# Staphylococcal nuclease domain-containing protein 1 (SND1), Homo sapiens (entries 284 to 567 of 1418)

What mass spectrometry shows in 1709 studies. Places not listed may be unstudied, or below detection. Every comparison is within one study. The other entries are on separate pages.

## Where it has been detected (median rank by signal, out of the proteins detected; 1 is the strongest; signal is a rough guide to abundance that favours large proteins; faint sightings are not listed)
* MRC-5 cells; rank 180 of 3500 (3 studies, 160 to 230)
* iPSC-derived podocytes; rank 170 of 3400 (1 study)
* Calu-3 cells (Homo sapiens with Severe acute respiratory syndrome coronavirus 2); rank 260 of 7400 (4 studies, 150 to 390)
* THP-1 macrophages; rank 200 of 4800 (9 studies, middle half 190 to 510)
* CHLA-266 cells; rank 160 of 2700 (1 study)
* embryonic stem cells; rank 250 of 7100 (6 studies, 150 to 610)
* Huh-7 Lunet cells; rank 160 of 2700 (1 study)
* differentiated neural progenitor cells; rank 230 of 5900 (1 study)
* medulloblastoma; rank 260 of 7700 (2 studies, 240 to 290)
* RPE1 cells; rank 160 of 3000 (6 studies, 140 to 340)
* SW480 cells; rank 240 of 6500 (9 studies, middle half 160 to 290)
* Ramos cells; rank 200 of 4500 (5 studies, 42 to 380)
* keratinocytes; rank 190 of 4100 (6 studies, 58 to 480)
* NT2-D1 cells; rank 210 of 4800 (1 study)
* Patu-T cells; rank 160 of 2800 (1 study)
* iPSC-derived retinal pigment epithelium; rank 260 of 7600 (1 study)
* pancreatic stellate cells; rank 160 of 2600 (2 studies, 120 to 190)
* LX-2 cells; rank 260 of 7300 (2 studies, 240 to 290)
* OPM-2 cells; rank 280 of 8100 (1 study)
* PC-3 and PC-3M cells; rank 160 of 2600 (1 study)
* monocyte-derived mature dendritic cells (Homo sapiens with Human alphaherpesvirus 2); rank 190 of 3900 (1 study)
* NCI-H1975 cells; rank 230 of 5500 (2 studies, 120 to 340)
* UM-UC-3 cells; rank 200 of 4100 (2 studies, 160 to 240)
* HUVEC; rank 240 of 6000 (7 studies, 88 to 360)
* K562 cells; rank 240 of 5900 (24 studies, middle half 100 to 290)
* NB1 cells; rank 280 of 8300 (2 studies, 89 to 480)
* HBEC3-KT cells; rank 210 of 4600 (1 study)
* testis; rank 190 of 3900 (2 studies, 140 to 250)
* SW620 cells; rank 220 of 5000 (6 studies, 130 to 340)
* HAP1 cells; rank 260 of 7000 (12 studies, middle half 130 to 350)
* ARPE-19 cells; rank 250 of 6600 (2 studies, 120 to 390)
* LP-1 cells; rank 280 of 8100 (1 study)
* HSMM-C3 cells; rank 200 of 4100 (1 study)
* A375 cells; rank 240 of 5600 (16 studies, middle half 160 to 450)
* CD4+CCR6+ T cells; rank 220 of 5000 (1 study)
* lung microvascular endothelial cells; rank 210 of 4600 (1 study)
* RD cells; rank 280 of 7700 (2 studies, 270 to 290)
* MV4-11 cells; rank 250 of 6300 (6 studies, 120 to 550)
* ABC-1 cells; rank 180 of 3300 (1 study)
* VCaP cells; rank 250 of 6300 (2 studies, 190 to 320)
* 786-O cells; rank 130 of 1600 (3 studies, 120 to 150)
* patient-derived tumoroids; rank 260 of 6600 (1 study)
* blood outgrowth endothelial cells; rank 290 of 8300 (1 study)
* Calu-3 cells; rank 280 of 7400 (2 studies, 230 to 320)
* iPSC-derived myoblasts; rank 240 of 5700 (1 study)
* 293T cells (Homo sapiens with Severe acute respiratory syndrome coronavirus 2); rank 280 of 7600 (1 study)
* KM12 cells; rank 240 of 5500 (2 studies, 210 to 270)
* honeycomb cyst airway; rank 190 of 3500 (1 study)
* ovarian tumor; rank 280 of 7300 (3 studies, 170 to 580)
* Panc-1 cells; rank 240 of 5300 (9 studies, middle half 220 to 350)
* NCI-H292 cells; rank 150 of 2000 (1 study)
* SK-N-SH cells; rank 190 of 3300 (1 study)
* intestinal epithelial cell monolayers; rank 240 of 5500 (1 study)
* QBI-293 cells; rank 270 of 7000 (1 study)
* ovarian carcinoma; rank 220 of 4400 (1 study)
* LUHMES cells; rank 220 of 4700 (2 studies, 100 to 350)
* monocyte-derived mature dendritic cells (Homo sapiens with Human alphaherpesvirus 1); rank 210 of 3900 (1 study)
* SET-2 cells; rank 250 of 5900 (1 study)
* iPSC-derived astrocytes; rank 270 of 6800 (4 studies, 180 to 340)
* OCI cells; rank 180 of 2900 (1 study)
* UMRC-2 cells; rank 160 of 2400 (1 study)
* bone marrow stromal cells; rank 180 of 2800 (2 studies, 150 to 200)
* QH cells; rank 200 of 3500 (1 study)
* pancreatic tumor epithelium; rank 190 of 3200 (1 study)
* peripheral blood AML blasts; rank 250 of 5500 (1 study)
* HLE-B3 cells; rank 230 of 4600 (1 study)
* lung tumor; rank 230 of 4700 (5 studies, 85 to 600)
* 293T cells; rank 250 of 5400 (2 studies, 220 to 270)
* cardiac endothelial cells; rank 310 of 8400 (1 study)
* gingival fibroblasts (Homo sapiens with Human alphaherpesvirus 1); rank 240 of 5200 (1 study)
* HEK293T cells; rank 240 of 5100 (48 studies, middle half 170 to 350)
* brain endothelial cells; rank 310 of 8500 (1 study)
* colorectal tumor; rank 220 of 4000 (5 studies, 200 to 520)
* Huh7 cells; rank 270 of 6500 (14 studies, middle half 110 to 320)
* LM2 cells; rank 290 of 7400 (1 study)
* monocyte-derived mature dendritic cells; rank 210 of 3900 (1 study)
* ReN-derived astrocytes; rank 160 of 2300 (1 study)
* HEK293 Flp-In cells; rank 310 of 8400 (1 study)
* PANC-1 and stellate cell co-culture; rank 160 of 2200 (1 study)
* Ewing sarcoma cells; rank 290 of 7300 (1 study)
* iPSC-derived neural cells; rank 310 of 8300 (1 study)
* bone marrow mesenchymal stromal cells; rank 240 of 4800 (2 studies, 160 to 320)
* pancreatic stroma; rank 160 of 2000 (1 study)
* memory T cells; rank 260 of 5500 (1 study)
* HD-MB03 cells; rank 230 of 4300 (2 studies, 130 to 330)
* MKN45 cells; rank 170 of 2400 (1 study)
* HMC3 cells; rank 320 of 8100 (2 studies, 180 to 440)
* SUIT-2 cells; rank 170 of 2300 (2 studies, 160 to 170)
* neuroepithelial stem cells; rank 200 of 3200 (1 study)
* pancreatic β-like cell spheroids; rank 170 of 2400 (1 study)
* lung endothelial cells; rank 320 of 8500 (1 study)
* kidney endothelial cells; rank 320 of 8500 (1 study)
* stem cell-derived cardiomyocyte aggregates; rank 220 of 4000 (1 study)
* neural stem cells; rank 320 of 8400 (2 studies, 300 to 340)
* colorectal cancer organoids; rank 240 of 4600 (4 studies, 110 to 520)
* monocytes (Homo sapiens with Zika virus); rank 190 of 2800 (1 study)
* ChiPS4 cells; rank 220 of 3900 (1 study)
* Panc 10.05 cells; rank 260 of 5500 (1 study)
* CD4+ T cells; rank 260 of 5200 (4 studies, 160 to 320)
* macrophages; rank 210 of 3600 (2 studies, 190 to 240)
* ALL-SIL cells; rank 200 of 3300 (1 study)
* bronchial epithelial cells (Homo sapiens with Severe acute respiratory syndrome coronavirus 2); rank 260 of 5400 (1 study)
* lymphoma cell lines; rank 340 of 9100 (1 study)
* KM12SM cells; rank 290 of 6700 (1 study)
* AML blasts; rank 270 of 5800 (2 studies, 210 to 330)
* AsPC-1 cells; rank 230 of 4000 (3 studies, 180 to 230)
* liver endothelial cells; rank 330 of 8400 (1 study)
* SH-SY5Y cells; rank 310 of 7100 (16 studies, middle half 140 to 350)
* bronchial epithelial cells (Homo sapiens with Severe acute respiratory syndrome-related coronavirus); rank 270 of 5400 (1 study)
* HMy2.C1R cells; rank 320 of 7700 (1 study)
* MDA-MB-231 cells; rank 230 of 4100 (40 studies, middle half 140 to 350)
* SK-N-BE(2) cells (Homo sapiens with Human alphaherpesvirus 3); rank 270 of 5600 (1 study)
* decidua; rank 160 of 1900 (1 study)
* skin-derived mast cells; rank 230 of 4100 (1 study)
* HepG2 cells; rank 280 of 5800 (21 studies, middle half 200 to 410)
* OECM-1 cells; rank 300 of 6700 (1 study)
* SK-N-BE(2) cells; rank 300 of 6600 (2 studies, 240 to 360)
* MelJuSo cells; rank 260 of 5000 (2 studies, 160 to 360)
* iPSC-derived neuronal cells; rank 320 of 7600 (1 study)
* myoblasts; rank 190 of 2700 (2 studies, 140 to 250)
* epithelium overlying fibroblastic foci; rank 190 of 2500 (1 study)
* breast tumor; rank 210 of 3200 (9 studies, middle half 160 to 270)
* kidney tubules; rank 260 of 5000 (1 study)
* cultured adipocytes; rank 290 of 6000 (1 study)
* THP-1 cells; rank 250 of 4400 (19 studies, middle half 240 to 330)
* HT-29 cells; rank 320 of 7100 (6 studies, 110 to 760)
* MCF7 cells; rank 240 of 4100 (38 studies, middle half 160 to 350)
* pheochromocytoma cells; rank 230 of 3600 (1 study)
* Flp-In 293 cells; rank 330 of 7700 (1 study)
* SCC-25 cells; rank 220 of 3300 (1 study)
* hCMEC/D3 cells; rank 280 of 5500 (2 studies, 60 to 500)
* BT-20 cells; rank 300 of 6000 (2 studies, 120 to 470)
* B-ALL cells; rank 160 of 1800 (1 study)
* LS174T cells; rank 260 of 4700 (2 studies, 180 to 350)
* THP-1 cells (Homo sapiens with Mycobacterium marinum); rank 210 of 3100 (1 study)
* CCRF-CEM cells; rank 230 of 3600 (1 study)
* SK-BR-3 cells; rank 290 of 5600 (3 studies, 55 to 410)
* THP-1 cells (Homo sapiens with Semliki Forest virus); rank 270 of 4900 (1 study)
* head and neck squamous cell carcinoma tumor; rank 370 of 9200 (1 study)
* bronchial epithelial cells; rank 240 of 3700 (3 studies, 140 to 240)
* metastatic pancreatic ductal adenocarcinoma tumor; rank 320 of 7000 (1 study)
* glioblastoma stem cells; rank 210 of 2900 (2 studies, 200 to 210)
* Jurkat cells; rank 280 of 5000 (20 studies, middle half 160 to 400)
* hepatic progenitor cells; rank 230 of 3400 (1 study)
* mature monocyte-derived dendritic cells; rank 240 of 3800 (1 study)
* A549-ACE2 cells (Homo sapiens with Severe acute respiratory syndrome-related coronavirus); rank 300 of 5700 (1 study)
* HEK293 cells; rank 290 of 5400 (53 studies, middle half 210 to 420)
* A2780 cells; rank 310 of 6100 (4 studies, 10 to 640)
* dermal fibroblasts; rank 290 of 5300 (10 studies, middle half 260 to 380)
* H292 cells; rank 160 of 1700 (1 study)
* MIA PaCa-2 cells; rank 280 of 5100 (13 studies, middle half 230 to 440)
* CD8+ CAR-T cells; rank 320 of 6400 (1 study)
* hepatocytes; rank 240 of 3500 (7 studies, 140 to 520)
* placental villi (Homo sapiens with Zika virus); rank 230 of 3200 (1 study)
* MDA-MB-231-LM2 cells; rank 300 of 5600 (1 study)
* embryo; rank 140 of 1200 (1 study)
* MFM223 and MDA-MB-231 cells; rank 340 of 6900 (1 study)
* CaOV3 cells; rank 290 of 5000 (1 study)
* pancreatic tumor; rank 290 of 5100 (4 studies, 170 to 330)
* low-grade serous ovarian carcinoma cell lines; rank 300 of 5500 (1 study)
* RMG-1 cells; rank 210 of 2500 (1 study)
* pleura; rank 310 of 5500 (1 study)
* pancreatic cancer cells; rank 330 of 6300 (3 studies, 290 to 470)
* KM12C cells; rank 340 of 6800 (1 study)
* LN-229 cells; rank 180 of 2000 (2 studies, 97 to 270)
* PL45 cells; rank 210 of 2500 (1 study)
* aortic smooth muscle cells; rank 300 of 5300 (1 study)
* NCI-H23 cells; rank 310 of 5400 (2 studies, 190 to 420)
* KG-1a cells; rank 320 of 6000 (1 study)
* adipocytes; rank 260 of 3700 (2 studies, 100 to 410)
* iPSC-derived endothelial cells; rank 340 of 6700 (1 study)
* ES-2 cells; rank 290 of 4800 (1 study)
* CD4+ CAR-T cells; rank 300 of 5100 (1 study)
* prostate cancer cells; rank 290 of 4500 (4 studies, 150 to 420)
* HFF-1 cells; rank 290 of 4700 (4 studies, 150 to 410)
* BT12 cells; rank 210 of 2400 (1 study)
* Ishikawa cells; rank 320 of 5400 (2 studies, 160 to 470)
* monocytes; rank 230 of 2900 (4 studies, 170 to 270)
* articular chondrocytes; rank 270 of 4000 (2 studies, 190 to 360)
* Capan-2 cells; rank 210 of 2400 (3 studies, 160 to 230)
* activated CD4+ T cells; rank 260 of 3400 (1 study)
* peripheral blood leukocytes; rank 280 of 4100 (1 study)
* A431/CCKBR cells; rank 260 of 3500 (1 study)
* LNCaP-abl cells; rank 190 of 1900 (1 study)
* OMM2.5 cells; rank 250 of 3400 (1 study)
* placental villi; rank 250 of 3200 (1 study)
* tumor-associated macrophages; rank 300 of 4700 (2 studies, 170 to 430)
* EGI-1 cells; rank 330 of 5800 (1 study)
* HCT116 cells; rank 310 of 5100 (34 studies, middle half 270 to 410)
* induced hepatocytes; rank 340 of 5900 (1 study)
* MOLM-13 cells; rank 310 of 4800 (4 studies, 120 to 780)
* HSB-2 cells; rank 250 of 3300 (1 study)
* RPTEC/TERT1 cells; rank 250 of 3300 (2 studies, 230 to 280)
* HCC38 cells; rank 140 of 960 (1 study)
* bone marrow mesenchymal progenitor cells; rank 260 of 3500 (1 study)
* WaGa cells (Homo sapiens with Merkel cell polyomavirus); rank 290 of 4200 (1 study)
* ECRF24 cells; rank 260 of 3300 (1 study)
* monocyte-derived macrophages; rank 280 of 3900 (10 studies, middle half 200 to 430)
* BT-474 cells; rank 340 of 5800 (4 studies, 130 to 470)
* bone marrow leukemic blasts; rank 210 of 2200 (1 study)
* H460 cells; rank 310 of 4800 (2 studies, 160 to 460)
* maternal-fetal contact region; rank 160 of 1200 (1 study)
* liver spheroids; rank 270 of 3700 (2 studies, 250 to 290)
* colon; rank 300 of 4300 (9 studies, middle half 260 to 740)
* IGROV1 cells; rank 320 of 5200 (1 study)
* endometrial stromal cells; rank 160 of 1300 (1 study)
* OVCAR-3 cells; rank 390 of 7300 (3 studies, 320 to 950)
* cardiac fibroblasts; rank 260 of 3200 (2 studies, 130 to 380)
* colorectal adenoma; rank 330 of 5200 (2 studies, 310 to 340)
* foreskin fibroblasts; rank 250 of 3000 (3 studies, 110 to 260)
* HFE cells; rank 190 of 1700 (1 study)
* SQ20B cells; rank 260 of 3200 (1 study)
* iPSC-derived cortical neurons; rank 340 of 5500 (2 studies, 180 to 500)
* P12-ICHIKAWA cells; rank 260 of 3300 (1 study)
* 1411H cells; rank 210 of 2100 (1 study)
* umbilical vein endothelial cells; rank 300 of 4100 (6 studies, 160 to 470)
* HPAC cells; rank 230 of 2400 (3 studies, 220 to 240)
* PEER cells; rank 270 of 3400 (1 study)
* Expi293F cells; rank 270 of 3400 (1 study)
* KARPAS-45 cells; rank 270 of 3400 (1 study)
* HFF-1 cells (Homo sapiens with Monkeypox virus); rank 260 of 3000 (1 study)
* SNU-387 cells; rank 370 of 6300 (2 studies, 260 to 480)
* BPH1 cells; rank 190 of 1600 (1 study)
* glioma stem cells; rank 390 of 7000 (3 studies, 200 to 400)
* MOLT-16 cells; rank 270 of 3400 (1 study)
* JHOC-5 cells; rank 390 of 6900 (2 studies, 340 to 440)
* T24 cells; rank 320 of 4400 (4 studies, 100 to 490)
* limbal epithelial stem cells; rank 310 of 4100 (1 study)
* HFF cells infected with parasites (Toxoplasma gondii with Homo sapiens); rank 300 of 4000 (1 study)
* cultured breast cell line; rank 400 of 6900 (1 study)
* intestine; rank 240 of 2600 (1 study)
* lung; rank 270 of 3200 (10 studies, middle half 200 to 520)
* colon mucosa; rank 290 of 3700 (4 studies, 270 to 340)
* LOUCY cells; rank 290 of 3600 (1 study)
* PeTa cells; rank 290 of 3700 (1 study)
* NCI-H1650 cells; rank 280 of 3300 (1 study)
* T cells; rank 300 of 3700 (7 studies, 160 to 520)
* liver; rank 330 of 4700 (21 studies, middle half 260 to 440)
* liver metastasis; rank 410 of 7000 (1 study)
* BE(2)-C cells; rank 360 of 5400 (2 studies, 310 to 410)
* HPDE cells; rank 250 of 2500 (1 study)
* iPSC-derived cardiomyocyte differentiation culture; rank 320 of 4400 (1 study)
* endothelial cells; rank 250 of 2700 (2 studies, 83 to 420)
* glioblastoma; rank 290 of 3400 (8 studies, middle half 150 to 430)
* glioblastoma tumor; rank 280 of 3100 (1 study)
* AMO-1 cells; rank 310 of 3900 (2 studies, 210 to 420)
* 2102Ep cells; rank 280 of 3200 (1 study)
* endothelial colony forming cells; rank 450 of 8300 (1 study)
* paraganglioma; rank 290 of 3500 (1 study)
* neural progenitor cells; rank 380 of 5700 (5 studies, 280 to 720)
* epidermal keratinocytes; rank 270 of 2900 (3 studies, 160 to 480)
* iPSC-derived cardiomyocytes; rank 340 of 4600 (8 studies, middle half 310 to 470)
* lung adenocarcinoma cells; rank 380 of 5600 (3 studies, 64 to 880)
* JSQ-3 cells; rank 290 of 3300 (1 study)
* adipose-derived stem cells; rank 280 of 3100 (1 study)
* hepatocyte-like cells; rank 290 of 3300 (1 study)
* blood platelets; rank 220 of 1900 (3 studies, 200 to 480)
* HSC-6 cells; rank 290 of 3200 (1 study)
* CFPAC-1 cells; rank 240 of 2200 (2 studies, 220 to 250)
* coronary artery endothelial cells; rank 320 of 3900 (4 studies, 170 to 370)
* thyroid gland; rank 320 of 4000 (3 studies, 270 to 380)
* organotypic epidermis; rank 430 of 6700 (1 study)
* iPSC-derived neurons; rank 430 of 6800 (6 studies, 360 to 800)
* naive B cells; rank 300 of 3300 (2 studies, 280 to 320)
* iPSC-derived macrophages; rank 350 of 4500 (4 studies, 240 to 470)
* colon organoids; rank 310 of 3300 (3 studies, 110 to 410)
* DU145 cells; rank 420 of 6200 (2 studies, 300 to 530)
* triple-negative breast cancer cells; rank 250 of 2300 (1 study)
* differentiated neurons; rank 300 of 3200 (1 study)
* gastric tumor tissue; rank 200 of 1500 (1 study)
* RT-112 cells; rank 270 of 2600 (2 studies, 100 to 430)
* OV81.2 cells; rank 450 of 7200 (1 study)
* AGS cells; rank 390 of 5300 (3 studies, 15 to 440)
* cortical organoids; rank 370 of 4900 (4 studies, 170 to 500)
* Caco-2 cells; rank 360 of 4500 (7 studies, 170 to 600)
* naive T cells; rank 390 of 5400 (1 study)
* metastatic tumor; rank 240 of 2100 (1 study)
* HPB-ALL cells; rank 310 of 3200 (1 study)
* MEG-01 cells; rank 460 of 7300 (2 studies, 300 to 620)
* kidney tubulointerstitium; rank 440 of 6800 (1 study)
* testicular peritubular cells; rank 270 of 2600 (2 studies, 180 to 370)
* HT-1080 cells; rank 380 of 5000 (5 studies, 110 to 540)
* CD8+ T cells; rank 270 of 2400 (4 studies, 220 to 430)
* brown adipocytes; rank 300 of 3100 (1 study)